Title: rpmD Large ribosomal subunit protein uL30 in Mycolicibacterium smegmatis [A0QSG7]

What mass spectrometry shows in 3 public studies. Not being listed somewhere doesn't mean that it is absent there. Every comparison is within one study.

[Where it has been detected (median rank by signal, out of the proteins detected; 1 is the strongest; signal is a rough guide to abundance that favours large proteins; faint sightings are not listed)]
cultured cells | #1000 of 3600 (3 studies, 120 to 1600)

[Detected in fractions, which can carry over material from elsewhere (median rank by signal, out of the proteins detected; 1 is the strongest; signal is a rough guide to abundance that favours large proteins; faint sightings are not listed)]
cultured cells, ribosomes | #170 of 3100 (1 study)

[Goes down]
heat shock 45 °C for 3 h vs 37 °C, wild type, in Mycolicibacterium smegmatis MC2 155 cultures grown in 7H9 medium: 1.9-fold (n=3)